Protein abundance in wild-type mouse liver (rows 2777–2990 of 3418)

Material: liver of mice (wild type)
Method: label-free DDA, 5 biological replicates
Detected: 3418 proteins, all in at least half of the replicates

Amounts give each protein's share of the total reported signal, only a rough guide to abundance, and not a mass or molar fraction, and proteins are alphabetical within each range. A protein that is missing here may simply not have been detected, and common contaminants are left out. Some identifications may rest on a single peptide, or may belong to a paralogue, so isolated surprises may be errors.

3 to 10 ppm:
{"Gene": "Abhd11", "Protein": "sn-1-specific diacylglycerol lipase ABHD11"}
{"Gene": "Acan", "Protein": "Aggrecan core protein"}
{"Gene": "Acp5", "Protein": "Tartrate-resistant acid phosphatase type 5"}
{"Gene": "Acsl4", "Protein": "Long-chain-fatty-acid--CoA ligase 4"}
{"Gene": "Acyp1", "Protein": "Acylphosphatase-1"}
{"Gene": "Agfg1", "Protein": "Arf-GAP domain and FG repeat-containing protein 1"}
{"Gene": "Ampd2", "Protein": "AMP deaminase 2"}
{"Gene": "Ano10", "Protein": "Anoctamin-10"}
{"Gene": "Appl1", "Protein": "DCC-interacting protein 13-alpha"}
{"Gene": "Arfgef2", "Protein": "Brefeldin A-inhibited guanine nucleotide-exchange protein 2"}
{"Gene": "Arih1", "Protein": "E3 ubiquitin-protein ligase ARIH1"}
{"Gene": "Arrb2", "Protein": "Beta-arrestin-2"}
{"Gene": "Aspa", "Protein": "Aspartoacylase"}
{"Gene": "Atg3", "Protein": "Ubiquitin-like-conjugating enzyme ATG3"}
{"Gene": "Atrx", "Protein": "Transcriptional regulator ATRX"}
{"Gene": "Bcam", "Protein": "Basal cell adhesion molecule"}
{"Gene": "Bet1l", "Protein": "BET1-like protein"}
{"Gene": "Brcc3", "Protein": "Lys-63-specific deubiquitinase BRCC36"}
{"Gene": "Brd3", "Protein": "Bromodomain-containing protein 3"}
{"Gene": "Bud31", "Protein": "Protein BUD31 homolog"}
{"Gene": "C1qc", "Protein": "Complement C1q subcomponent subunit C"}
{"Gene": "Camk2a", "Protein": "Calcium/calmodulin-dependent protein kinase type II subunit alpha"}
{"Gene": "Ccdc124", "Protein": "Coiled-coil domain-containing protein 124"}
{"Gene": "Ccdc93", "Protein": "Coiled-coil domain-containing protein 93"}
{"Gene": "Ccnt2", "Protein": "Cyclin-T2"}
{"Gene": "Cdc23", "Protein": "Cell division cycle protein 23 homolog"}
{"Gene": "Cdk1", "Protein": "Cyclin-dependent kinase 1"}
{"Gene": "Cdk6", "Protein": "Cyclin-dependent kinase 6"}
{"Gene": "Cebpa", "Protein": "CCAAT/enhancer-binding protein alpha"}
{"Gene": "Cela3b", "Protein": "Chymotrypsin-like elastase family member 3B"}
{"Gene": "Celf1", "Protein": "CUGBP Elav-like family member 1"}
{"Gene": "Chkb", "Protein": "Choline/ethanolamine kinase"}
{"Gene": "Clasp2", "Protein": "CLIP-associating protein 2"}
{"Gene": "Cldn3", "Protein": "Claudin-3"}
{"Gene": "Cltb", "Protein": "Clathrin light chain B"}
{"Gene": "Cnot3", "Protein": "CCR4-NOT transcription complex subunit 3"}
{"Gene": "Csf1r", "Protein": "Macrophage colony-stimulating factor 1 receptor"}
{"Gene": "Cstf1", "Protein": "Cleavage stimulation factor subunit 1"}
{"Gene": "Ctbp1", "Protein": "C-terminal-binding protein 1"}
{"Gene": "Cul3", "Protein": "Cullin-3"}
{"Gene": "Cwc15", "Protein": "Spliceosome-associated protein CWC15 homolog"}
{"Gene": "Cyp4v2", "Protein": "Cytochrome P450 4V2"}
{"Gene": "Dazap1", "Protein": "DAZ-associated protein 1"}
{"Gene": "Dcn", "Protein": "Decorin"}
{"Gene": "Dennd10", "Protein": "DENN domain-containing protein 10"}
{"Gene": "Dip2b", "Protein": "Disco-interacting protein 2 homolog B"}
{"Gene": "Dnajc1", "Protein": "DnaJ homolog subfamily C member 1"}
{"Gene": "Dpysl3", "Protein": "Dihydropyrimidinase-related protein 3"}
{"Gene": "Dtd1", "Protein": "D-aminoacyl-tRNA deacylase 1"}
{"Gene": "Dync2i2", "Protein": "Cytoplasmic dynein 2 intermediate chain 2"}
{"Gene": "Ears2", "Protein": "Nondiscriminating glutamyl-tRNA synthetase EARS2, mitochondrial"}
{"Gene": "Eef1e1", "Protein": "Eukaryotic translation elongation factor 1 epsilon-1"}
{"Gene": "Eif2ak2", "Protein": "Interferon-induced, double-stranded RNA-activated protein kinase"}
{"Gene": "Elp2", "Protein": "Elongator complex protein 2"}
{"Gene": "Emc4", "Protein": "ER membrane protein complex subunit 4"}
{"Gene": "En1", "Protein": "Homeobox protein engrailed-1"}
{"Gene": "Epb41l1", "Protein": "Band 4.1-like protein 1"}
{"Gene": "Exoc8", "Protein": "Exocyst complex component 8"}
{"Gene": "Exosc10", "Protein": "Exosome complex component 10"}
{"Gene": "Exosc9", "Protein": "Exosome complex component RRP45"}
{"Gene": "F13a1", "Protein": "Coagulation factor XIII A chain"}
{"Gene": "Fadd", "Protein": "FAS-associated death domain protein"}
{"Gene": "Fam3c", "Protein": "Protein FAM3C"}
{"Gene": "Fam98a", "Protein": "Protein FAM98A"}
{"Gene": "Fbxo3", "Protein": "F-box only protein 3"}
{"Gene": "Fcgrt", "Protein": "IgG receptor FcRn large subunit p51"}
{"Gene": "Fdx2", "Protein": "Ferredoxin-2, mitochondrial"}
{"Gene": "Filip1", "Protein": "Filamin-A-interacting protein 1"}
{"Gene": "Fkbp15", "Protein": "FK506-binding protein 15"}
{"Gene": "Flot2", "Protein": "Flotillin-2"}
{"Gene": "Fmo4", "Protein": "Dimethylaniline monooxygenase [N-oxide-forming] 4"}
{"Gene": "Frg1", "Protein": "Protein FRG1"}
{"Gene": "Ftsj3", "Protein": "pre-rRNA 2'-O-ribose RNA methyltransferase FTSJ3"}
{"Gene": "Gadd45gip1", "Protein": "Large ribosomal subunit protein mL64"}
{"Gene": "Galns", "Protein": "N-acetylgalactosamine-6-sulfatase"}
{"Gene": "Gapvd1", "Protein": "GTPase-activating protein and VPS9 domain-containing protein 1"}
{"Gene": "Gata4", "Protein": "Transcription factor GATA-4"}
{"Gene": "Gatad2b", "Protein": "Transcriptional repressor p66-beta"}
{"Gene": "Gch1", "Protein": "GTP cyclohydrolase 1"}
{"Gene": "Gipc1", "Protein": "PDZ domain-containing protein GIPC1"}
{"Gene": "Gltp", "Protein": "Glycolipid transfer protein"}
{"Gene": "Glyr1", "Protein": "Cytokine-like nuclear factor N-PAC"}
{"Gene": "Gnl3", "Protein": "Guanine nucleotide-binding protein-like 3"}
{"Gene": "Gpt2", "Protein": "Alanine aminotransferase 2"}
{"Gene": "Gstm2", "Protein": "Glutathione S-transferase Mu 2"}
{"Gene": "Gstm5", "Protein": "Glutathione S-transferase Mu 5"}
{"Gene": "Gtf2b", "Protein": "Transcription initiation factor IIB"}
{"Gene": "Hbb-y", "Protein": "Hemoglobin subunit epsilon-Y2"}
{"Gene": "Herc4", "Protein": "Probable E3 ubiquitin-protein ligase HERC4"}
{"Gene": "Hk3", "Protein": "Hexokinase-3"}
{"Gene": "Htatsf1", "Protein": "17S U2 SnRNP complex component HTATSF1"}
{"Gene": "Idnk", "Protein": "Probable gluconokinase"}
{"Gene": "Ifrd1", "Protein": "Interferon-related developmental regulator 1"}
{"Gene": "Igf2bp2", "Protein": "Insulin-like growth factor 2 mRNA-binding protein 2"}
{"Gene": "Igfbp2", "Protein": "Insulin-like growth factor-binding protein 2"}
{"Gene": "Itgav", "Protein": "Integrin alpha-V"}
{"Gene": "Itpr1", "Protein": "Inositol 1,4,5-trisphosphate-gated calcium channel ITPR1"}
{"Gene": "Klc4", "Protein": "Kinesin light chain 4"}
{"Gene": "Kpna3", "Protein": "Importin subunit alpha-4"}
{"Gene": "Lars2", "Protein": "Probable leucine--tRNA ligase, mitochondrial"}
{"Gene": "Lcn2", "Protein": "Neutrophil gelatinase-associated lipocalin"}
{"Gene": "Lgals3", "Protein": "Galectin-3"}
{"Gene": "Lsm14a", "Protein": "Protein LSM14 homolog A"}
{"Gene": "Lyar", "Protein": "Cell growth-regulating nucleolar protein"}
{"Gene": "Lyn", "Protein": "Tyrosine-protein kinase Lyn"}
{"Gene": "Macrod1", "Protein": "ADP-ribose glycohydrolase MACROD1"}
{"Gene": "Map2k4", "Protein": "Dual specificity mitogen-activated protein kinase kinase 4"}
{"Gene": "Mboat7", "Protein": "Membrane-bound acylglycerophosphatidylinositol O-acyltransferase MBOAT7"}
{"Gene": "Mcrip1", "Protein": "Mapk-regulated corepressor-interacting protein 1"}
{"Gene": "Me1", "Protein": "NADP-dependent malic enzyme"}
{"Gene": "Megf8", "Protein": "Multiple epidermal growth factor-like domains protein 8"}
{"Gene": "Metap1", "Protein": "Methionine aminopeptidase 1"}
{"Gene": "Metap1d", "Protein": "Methionine aminopeptidase 1D, mitochondrial"}
{"Gene": "Mfn1", "Protein": "Mitofusin-1"}
{"Gene": "Mipep", "Protein": "Mitochondrial intermediate peptidase"}
{"Gene": "Mlst8", "Protein": "Target of rapamycin complex subunit LST8"}
{"Gene": "Mrpl15", "Protein": "Large ribosomal subunit protein uL15m"}
{"Gene": "Mrpl43", "Protein": "Large ribosomal subunit protein mL43"}
{"Gene": "Mrpl55", "Protein": "Large ribosomal subunit protein mL55"}
{"Gene": "Mrps11", "Protein": "Small ribosomal subunit protein uS11m"}
{"Gene": "Msh6", "Protein": "DNA mismatch repair protein Msh6"}
{"Gene": "Mtch1", "Protein": "Mitochondrial carrier homolog 1"}
{"Gene": "Mtfp1", "Protein": "Mitochondrial fission process protein 1"}
{"Gene": "Nckap1", "Protein": "Nck-associated protein 1"}
{"Gene": "Nelfa", "Protein": "Negative elongation factor A"}
{"Gene": "Nfib", "Protein": "Nuclear factor 1 B-type"}
{"Gene": "Nhp2", "Protein": "H/ACA ribonucleoprotein complex subunit 2"}
{"Gene": "Nlgn2", "Protein": "Neuroligin-2"}
{"Gene": "Nmral1", "Protein": "NmrA-like family domain-containing protein 1"}
{"Gene": "Npl", "Protein": "N-acetylneuraminate lyase"}
{"Gene": "Nrbp1", "Protein": "Nuclear receptor-binding protein"}
{"Gene": "Nt5e", "Protein": "5'-nucleotidase"}
{"Gene": "Nub1", "Protein": "NEDD8 ultimate buster 1"}
{"Gene": "Ociad2", "Protein": "OCIA domain-containing protein 2"}
{"Gene": "Odr4", "Protein": "Protein odr-4 homolog"}
{"Gene": "Os9", "Protein": "Protein OS-9"}
{"Gene": "Ostc", "Protein": "Oligosaccharyltransferase complex subunit OSTC"}
{"Gene": "P01630", "Protein": "Ig kappa chain V-II region 7S34.1"}
{"Gene": "P2rx4", "Protein": "P2X purinoceptor 4"}
{"Gene": "Paip1", "Protein": "Polyadenylate-binding protein-interacting protein 1"}
{"Gene": "Pds5a", "Protein": "Sister chromatid cohesion protein PDS5 homolog A"}
{"Gene": "Pex1", "Protein": "Peroxisomal ATPase PEX1"}
{"Gene": "Pfn2", "Protein": "Profilin-2"}
{"Gene": "Phykpl", "Protein": "5-phosphohydroxy-L-lysine phospho-lyase"}
{"Gene": "Plcl2", "Protein": "Inactive phospholipase C-like protein 2"}
{"Gene": "Pnn", "Protein": "Pinin"}
{"Gene": "Ppp1r12a", "Protein": "Protein phosphatase 1 regulatory subunit 12A"}
{"Gene": "Ppp2r1b", "Protein": "Serine/threonine-protein phosphatase 2A 65 kDa regulatory subunit A beta isoform"}
{"Gene": "Ppp2r5e", "Protein": "Serine/threonine-protein phosphatase 2A 56 kDa regulatory subunit epsilon isoform"}
{"Gene": "Ppp6r3", "Protein": "Serine/threonine-protein phosphatase 6 regulatory subunit 3"}
{"Gene": "Prkab1", "Protein": "5'-AMP-activated protein kinase subunit beta-1"}
{"Gene": "Prp4k", "Protein": "Serine/threonine-protein kinase PRP4 homolog"}
{"Gene": "Psph", "Protein": "Phosphoserine phosphatase"}
{"Gene": "Ptms", "Protein": "Parathymosin"}
{"Gene": "Ptpn12", "Protein": "Tyrosine-protein phosphatase non-receptor type 12"}
{"Gene": "Pxmp4", "Protein": "Peroxisomal membrane protein 4"}
{"Gene": "Pycr2", "Protein": "Pyrroline-5-carboxylate reductase 2"}
{"Gene": "Rab3gap2", "Protein": "Rab3 GTPase-activating protein non-catalytic subunit"}
{"Gene": "Rab5if", "Protein": "GEL complex subunit OPTI"}
{"Gene": "Rac2", "Protein": "Ras-related C3 botulinum toxin substrate 2"}
{"Gene": "Rarres2", "Protein": "Retinoic acid receptor responder protein 2"}
{"Gene": "Rbks", "Protein": "Ribokinase"}
{"Gene": "Rbm12", "Protein": "RNA-binding protein 12"}
{"Gene": "Rbm26", "Protein": "RNA-binding protein 26"}
{"Gene": "Rcsd1", "Protein": "CapZ-interacting protein"}
{"Gene": "Rdh13", "Protein": "Retinol dehydrogenase 13"}
{"Gene": "Reps1", "Protein": "RalBP1-associated Eps domain-containing protein 1"}
{"Gene": "Rfc2", "Protein": "Replication factor C subunit 2"}
{"Gene": "Rheb", "Protein": "GTP-binding protein Rheb"}
{"Gene": "Rnaset2b", "Protein": "Ribonuclease T2-B"}
{"Gene": "Sars2", "Protein": "Serine--tRNA ligase, mitochondrial"}
{"Gene": "Saysd1", "Protein": "SAYSvFN domain-containing protein 1"}
{"Gene": "Sdc4", "Protein": "Syndecan-4"}
{"Gene": "Sft2d1", "Protein": "Vesicle transport protein SFT2A"}
{"Gene": "Shtn1", "Protein": "Shootin-1"}
{"Gene": "Sigirr", "Protein": "Single Ig IL-1-related receptor"}
{"Gene": "Sil1", "Protein": "Nucleotide exchange factor SIL1"}
{"Gene": "Slc20a2", "Protein": "Sodium-dependent phosphate transporter 2"}
{"Gene": "Slc25a16", "Protein": "Solute carrier family 25 member 16"}
{"Gene": "Slc30a10", "Protein": "Calcium/manganese antiporter SLC30A10"}
{"Gene": "Slc40a1", "Protein": "Ferroportin"}
{"Gene": "Slc43a1", "Protein": "Large neutral amino acids transporter small subunit 3"}
{"Gene": "Snrpb2", "Protein": "U2 small nuclear ribonucleoprotein B''"}
{"Gene": "Snx17", "Protein": "Sorting nexin-17"}
{"Gene": "Spcs1", "Protein": "Signal peptidase complex subunit 1"}
{"Gene": "Spcs3", "Protein": "Signal peptidase complex subunit 3"}
{"Gene": "Srp14", "Protein": "Signal recognition particle 14 kDa protein"}
{"Gene": "Srsf9", "Protein": "Serine/arginine-rich splicing factor 9"}
{"Gene": "Stab1", "Protein": "Stabilin-1"}
{"Gene": "Stam", "Protein": "Signal transducing adapter molecule 1"}
{"Gene": "Stk24", "Protein": "Serine/threonine-protein kinase 24"}
{"Gene": "Stx17", "Protein": "Syntaxin-17"}
{"Gene": "Sumf1", "Protein": "Formylglycine-generating enzyme"}
{"Gene": "Sympk", "Protein": "Symplekin"}
{"Gene": "Syngap1", "Protein": "Ras/Rap GTPase-activating protein SynGAP"}
{"Gene": "Tarbp2", "Protein": "RISC-loading complex subunit TARBP2"}
{"Gene": "Tbc1d15", "Protein": "TBC1 domain family member 15"}
{"Gene": "Tcerg1", "Protein": "Transcription elongation regulator 1"}
{"Gene": "Tfb1m", "Protein": "Dimethyladenosine transferase 1, mitochondrial"}
{"Gene": "Thoc6", "Protein": "THO complex subunit 6 homolog"}
{"Gene": "Tlcd4", "Protein": "TLC domain-containing protein 4"}
{"Gene": "Tmem135", "Protein": "Transmembrane protein 135"}
{"Gene": "Tollip", "Protein": "Toll-interacting protein"}
{"Gene": "Trip6", "Protein": "Thyroid receptor-interacting protein 6"}
{"Gene": "Unc119", "Protein": "Protein unc-119 homolog A"}
{"Gene": "Usp16", "Protein": "Ubiquitin carboxyl-terminal hydrolase 16"}
{"Gene": "Vbp1", "Protein": "Prefoldin subunit 3"}
{"Gene": "Vma22", "Protein": "Vacuolar ATPase assembly protein VMA22"}
{"Gene": "Vnn3", "Protein": "Vascular non-inflammatory molecule 3"}
{"Gene": "Wdr26", "Protein": "WD repeat-containing protein 26"}
{"Gene": "Wrnip1", "Protein": "ATPase WRNIP1"}
{"Gene": "Zfand6", "Protein": "AN1-type zinc finger protein 6"}
{"Gene": "Zhx3", "Protein": "Zinc fingers and homeoboxes protein 3"}
{"Gene": "Zw10", "Protein": "Centromere/kinetochore protein zw10 homolog"}